Title: Ciao2a (Cytosolic iron-sulfur assembly component 2A), Mus musculus [Q9DCL2]

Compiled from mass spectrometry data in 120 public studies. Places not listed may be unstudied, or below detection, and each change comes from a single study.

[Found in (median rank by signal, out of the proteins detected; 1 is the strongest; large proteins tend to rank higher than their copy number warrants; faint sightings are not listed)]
• blastocyst | no. 1700 of 5200 (2 studies, 1500 to 1900)
• γδT17 cells | no. 2200 of 6100 (1 study)
• C2C12 myotubes | no. 1700 of 3600 (1 study)
• IMG microglial cells | no. 2500 of 7700 (2 studies)
• BMA3.1A7 cells | no. 2100 of 5500 (1 study)
• neural progenitor cells | no. 2300 of 6300 (1 study)
• cardiac outflow tract | no. 2500 of 6200 (1 study)
• immortalized bone marrow-derived macrophages | no. 2200 of 5100 (3 studies, 1900 to 2300)
• peritoneal macrophages | no. 2600 of 6800 (1 study)
• hematopoietic progenitor cells | no. 2600 of 6600 (1 study)
• J774A.1 cells | no. 2700 of 5900 (1 study)
• intestine | no. 3300 of 7800 (2 studies, 2400 to 4200)
• small intestine | no. 2800 of 5200 (1 study)
• neuroblastoma tumor | no. 3600 of 8200 (2 studies, 1300 to 5800)
• spinal cord macrophages | no. 3600 of 8400 (1 study)
• Hoxb8 progenitor cells | no. 2800 of 4800 (1 study)
• midbrain | no. 2900 of 5100 (1 study)
• splenic red pulp macrophages | no. 3200 of 6400 (1 study)
• striatum | no. 2900 of 5100 (1 study)
• spinal cord stem cell cultures | no. 3600 of 7700 (1 study)
• Paneth cells (Mus musculus with Salmonella enterica) | no. 2800 of 4600 (1 study)
• gonadal white adipocytes | no. 3600 of 7600 (1 study)
• BV-2 cells | no. 3300 of 6200 (3 studies, 2900 to 4000)
• bone marrow-derived macrophages | no. 3400 of 6300 (5 studies, 2100 to 5400)
• liver | no. 3200 of 5700 (29 studies, middle half 2900 to 3600)
• gonadal adipose tissue | no. 3400 of 6400 (1 study)
• macrophages | no. 3200 of 5500 (2 studies, 3000 to 3400)
• RAW264.7 cells | no. 3100 of 5300 (3 studies, 2400 to 3200)
• alveolar macrophages | no. 2800 of 4000 (1 study)
• cerebellum | no. 3300 of 5500 (1 study)
• spleen | no. 4100 of 8100 (5 studies, 3400 to 5600)
• microglia | no. 3500 of 6000 (3 studies, 410 to 5900)
• Paneth cells | no. 3100 of 4600 (1 study)
• kidney | no. 3800 of 6800 (7 studies, 2600 to 7300)
• thymus | no. 4100 of 7900 (2 studies, 3600 to 4700)
• embryonic fibroblasts | no. 4200 of 7900 (4 studies, 3900 to 5800)
• epididymal white adipose tissue | no. 3900 of 6700 (2 studies, 3500 to 4300)
• N9 microglia | no. 3800 of 6300 (1 study)
• CD4+ T cells | no. 3600 of 5600 (1 study)
• CD8+ T cells | no. 3900 of 6700 (5 studies, 2800 to 4400)
• bone marrow | no. 4200 of 7600 (2 studies, 3400 to 5000)
• testis | no. 4300 of 7800 (2 studies, 3200 to 5300)
• large intestine | no. 4100 of 7300 (1 study)
• retina | no. 4200 of 7700 (1 study)
• immortalized macrophages | no. 3400 of 4900 (1 study)
• brown adipose tissue | no. 3800 of 6100 (3 studies, 2900 to 5100)
• embryonic stem cells | no. 3700 of 5600 (7 studies, 2200 to 5000)
• MH22a cells | no. 3900 of 6300 (1 study)
• stomach | no. 4300 of 7700 (3 studies, 3400 to 4700)
• round spermatids | no. 4100 of 7000 (1 study)
• cytotoxic T cells | no. 4000 of 6300 (2 studies, 3700 to 4200)
• heart | no. 3800 of 5900 (2 studies, 3000 to 4600)
• activated B cells | no. 4400 of 7800 (2 studies, 4200 to 4700)
• mast cells | no. 4100 of 6600 (1 study)
• mIMCD3 cells | no. 3800 of 5500 (1 study)
• T cells | no. 4500 of 7400 (1 study)
• Ba/F3 cells | no. 4000 of 5700 (1 study)
• NIH-3T3 cells | no. 4400 of 6800 (1 study)
• subcutaneous white adipose tissue | no. 4400 of 7100 (2 studies, 3700 to 5200)
• pancreas | no. 4600 of 7400 (2 studies, 4100 to 5100)
• hippocampus | no. 4900 of 8400 (1 study)
• Hepa 1-6 cells | no. 4800 of 7800 (1 study)
• MIN6 cells | no. 5000 of 8300 (1 study)
• posterior presomitic mesoderm | no. 4900 of 7800 (1 study)
• blood progenitor cells | no. 5100 of 8300 (1 study)
• colon | no. 5400 of 8800 (3 studies, 4400 to 5800)
• lung | no. 5400 of 8800 (2 studies, 5000 to 5800)
• somites | no. 5100 of 7800 (1 study)
• brain | no. 5100 of 7900 (2 studies, 4600 to 5700)
• spermatogonia | no. 5000 of 7300 (1 study)
• subcutaneous adipose tissue | no. 5800 of 8700 (1 study)
• visceral adipose tissue | no. 5900 of 8700 (1 study)
• glomeruli | no. 6500 of 9700 (1 study)

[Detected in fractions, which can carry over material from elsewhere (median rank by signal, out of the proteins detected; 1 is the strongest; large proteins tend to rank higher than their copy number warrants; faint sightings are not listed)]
• bone marrow, cytoplasm | no. 2200 of 7300 (1 study)

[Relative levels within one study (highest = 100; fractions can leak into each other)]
• blastocyst 100, morula 51, 8-cell embryo 28, late 2-cell embryo 25, down to late 1-cell embryo 17
• BV-2 cells 100, microglia 9

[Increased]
• primary B cells from mouse lymph nodes; activated vs naive: 3x (n=3)
• B cells purified from lymph nodes of adult C57BL/6 mice; anti-CD40 + IL-4 (40 h) vs naive: 1.9x (n=3)
• B cells purified from lymph nodes of adult C57BL/6 mice; anti-IgM (40 h) vs naive: 2.6x (n=3)
• B cells purified from lymph nodes of adult C57BL/6 mice; anti-IgM + anti-CD40 (40 h) vs naive: 2.2x (n=3)
• B cells purified from lymph nodes of adult C57BL/6 mice; anti-IgM + anti-CD40 + IL-4 (40 h) vs naive: 2.2x (n=3)
• B cells purified from lymph nodes of adult C57BL/6 mice; anti-IgM + IL-4 (40 h) vs naive: 2.2x (n=3)
• inguinal white adipose tissue of adult male C57BL/6J mice; high-fat diet-induced obesity vs chow-fed control: 1.7x (n=5)
• cytoplasmic fraction of livers from 3-month-old C57BL/6 mice; hepatocyte-specific Atg7 knockout vs control: 2.6x
• cytoplasmic fraction of livers from 3-month-old C57BL/6 mice; hepatocyte Atg7 knockout with p62 S351A vs control: 2.2x
• cytoplasmic fraction of livers from 3-month-old C57BL/6 mice; hepatocyte Atg7 knockout with p62 T352A vs control: 1.7x
• pancreatic islets of female mice; beta-cell Vps41 knockout vs floxed control: 2.3x (n=3)
• sorted male germ cells from mouse testis; early pachytene vs zygotene spermatocytes: 1.6x (n=3)
• subcutaneous white adipose tissue of male C57BL/6J mice; cold (5 °C) vs thermoneutral (30 °C), 3 weeks: 1.9x (n=5)

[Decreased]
• primary B cells from mouse lymph nodes; MYCi361 vs untreated, both activated: 1.5x (n=3)
• C2C12 mouse myotubes; sorafenib vs DMSO: 1.8x (n=3)
• EpCAM+ colonic epithelial cells sorted from distal colon of C57BL/6 mice; wild-type C. rodentium-attached cells (6 dpi) vs uninfected: 1.5x (n=3)
• EpCAM+ colonic epithelial cells sorted from distal colon of C57BL/6 mice; CRM12 C. rodentium-attached cells (6 dpi) vs uninfected: 1.5x (n=3)
• EpCAM+ colonic epithelial cells sorted from distal colon of C57BL/6 mice; C. rodentium-attached vs non-attached cells, CRM12 infection at 6 dpi: 1.5x (n=3)
• mouse embryonic stem cell-derived gastruloids; 48 h vs 0 h: quantified only in 0 h (n=3)
• neutrophils differentiated from mouse Hoxb8 cells for 4 days vs mouse Hoxb8 cell-derived progenitors, before differentiation; day 4 neutrophils vs day 0 progenitors, control cells: 1.5x (n=3)
• livers of adult female mice after 24 h fasting; hepatocyte Tsc1 knockout with RagA GTP vs wild type: 1.4x (n=4)
• cytoplasmic fraction of livers from 3-month-old C57BL/6 mice; p62 T352A knock-in vs p62 wild type, both with hepatocyte Atg7 knockout: 1.5x
• sorted male germ cells from mouse testis; zygotene vs leptotene spermatocytes: 1.5x (n=3)
• spleen of C57BL/6J mice; 4 weeks vs 1 week of age: 1.6x (n=10)